GUS1 – Glutamate--tRNA ligase, cytoplasmic in Saccharomyces cerevisiae

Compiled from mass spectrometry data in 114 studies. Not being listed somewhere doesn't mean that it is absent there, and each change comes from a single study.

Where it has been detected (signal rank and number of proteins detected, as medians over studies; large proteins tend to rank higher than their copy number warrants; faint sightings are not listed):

  cultured cells; rank 140 of 2800 (96 studies, middle half 92 to 190)
  meiotic cells; rank 140 of 2600 (1 study)
  colonies; rank 310 of 2500 (1 study)
  yeast bread (Triticum aestivum with Saccharomyces cerevisiae); rank 500 of 1400 (1 study)

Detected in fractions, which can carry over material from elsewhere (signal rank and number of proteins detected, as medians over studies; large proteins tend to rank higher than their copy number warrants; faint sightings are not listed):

  cultured cells, chromatin; rank 110 of 4300 (2 studies, 49 to 170)
  cultured cells, ribosomes; rank 90 of 1900 (1 study)
  cultured cells, cytosol; rank 120 of 2600 (1 study)
  cultured cells, soluble fraction; rank 130 of 2200 (4 studies, 100 to 200)
  cultured cells, insoluble fraction; rank 160 of 3000 (2 studies, 130 to 200)
  cultured cells, heavy polysome fraction F5; rank 110 of 680 (1 study)
  cultured cells, polysome fraction F4; rank 130 of 810 (1 study)
  cultured cells, polysome fraction F3; rank 130 of 840 (1 study)
  cultured cells, polysome fraction F2 (disomes); rank 140 of 920 (1 study)
  cultured cells, 12,000 g pellet; rank 290 of 3600 (1 study)
  cultured cells, monosome fraction F1; rank 150 of 1000 (1 study)
  cultured cells, 24,000 g pellet; rank 310 of 3400 (1 study)
  cultured cells, 3,000 g pellet; rank 340 of 3900 (1 study)
  cultured cells, 1,000 g pellet; rank 340 of 3900 (1 study)
  cultured cells, 6,000 g pellet; rank 380 of 4000 (1 study)
  cultured cells, nucleus; rank 390 of 3400 (2 studies, 340 to 430)
  cultured cells, vacuoles; rank 300 of 1200 (2 studies, 290 to 300)
  cultured cells, 78,000 g pellet; rank 580 of 2800 (1 study)
  cultured cells, mitochondria; rank 720 of 3000 (3 studies, 660 to 770)

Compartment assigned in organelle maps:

  cytosol; yeast cells

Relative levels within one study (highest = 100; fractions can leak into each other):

  fractions of cultured cells: whole 100, crude membranes 17, carbonate-washed membranes 8, ER membranes, Rtn1 immunoisolation 7
  fractions of cultured cells: cytosol 100, 3,000 g pellet 26, 1,000 g pellet 23, 12,000 g pellet 19, down to 78,000 g pellet 6

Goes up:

  sucrose gradient fractions of formaldehyde-crosslinked cytoplasmic extracts from Saccharomyces cerevisiae BY4741 cells; 0.45 mM H2O2 (15 min) vs untreated, monosome fraction: 1.6-fold (n=4)
  sucrose gradient fractions of formaldehyde-crosslinked cytoplasmic extracts from Saccharomyces cerevisiae BY4741 cells; 10 mM 3-AT (15 min) vs untreated, monosome fraction: 1.7-fold (n=4)
  clarified lysate of Saccharomyces cerevisiae BY4742 cells from log-phase culture; desiccated and rehydrated soluble fraction vs total lysate: 1.5-fold (n=3)

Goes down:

  soluble fraction of Saccharomyces cerevisiae cultures; 46 °C for 30 min vs 25 °C: 5.5-fold (n=3)

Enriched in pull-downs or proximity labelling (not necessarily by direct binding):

  cobalt-affinity pull-downs from UV-irradiated Saccharomyces cerevisiae W303 cells; His-Hsc82 pull-down vs untagged strain pull-down: 2.1-fold (n=3)

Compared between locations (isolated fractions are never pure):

  high-speed sedimentation fractions of cross-linked lysate of Saccharomyces cerevisiae cells expressing Myc-tagged Tpk3; pellet vs supernatant fraction, unstressed: 7.2-fold lower (n=3)
  Saccharomyces cerevisiae cells expressing Elo3 bait grown in SCD complete medium; Elo3-isolated ER membranes vs whole cell lysate: 3.9-fold lower (n=3)
  Saccharomyces cerevisiae cells expressing Rtn1 bait grown in SCD complete medium; Rtn1-isolated ER membranes vs whole cell lysate: 3.7-fold lower (n=3)

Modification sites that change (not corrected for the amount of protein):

  S211 phosphorylation (P46655): Saccharomyces cerevisiae cells grown in SD medium; 8 days of starvation vs exponential growth, both untreated: quantified only in day 8 untreated (n=3)
  T472 phosphorylation (P46655): Saccharomyces cerevisiae cells grown in synthetic dextrose complete medium; rapamycin for 1 h vs untreated, in npr1 deletion cells: 2.2-fold lower (n=3)
  T472 phosphorylation (P46655): Saccharomyces cerevisiae wild-type cells grown in synthetic dextrose complete medium; nitrogen starvation vs exponential growth, wild type: 7.5-fold lower (n=6)